**Isocitrate dehydrogenase (Idh1) in Cricetulus griseus**

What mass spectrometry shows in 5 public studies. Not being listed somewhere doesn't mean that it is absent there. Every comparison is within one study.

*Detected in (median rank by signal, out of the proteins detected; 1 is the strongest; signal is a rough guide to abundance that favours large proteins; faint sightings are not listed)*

- CHO-K1 cells	no. 560 of 1900 (4 studies, 310 to 1000)

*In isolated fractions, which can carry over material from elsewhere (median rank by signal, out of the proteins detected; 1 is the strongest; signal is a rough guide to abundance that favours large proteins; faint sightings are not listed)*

- CHO cells, culture medium	no. 200 of 1400 (1 study)

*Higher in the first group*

- CHO-K1 cells from 2 L bioreactor fed-batch cultivations | day 7 vs day 3 of fed-batch cultivation | 1.6x (n=3)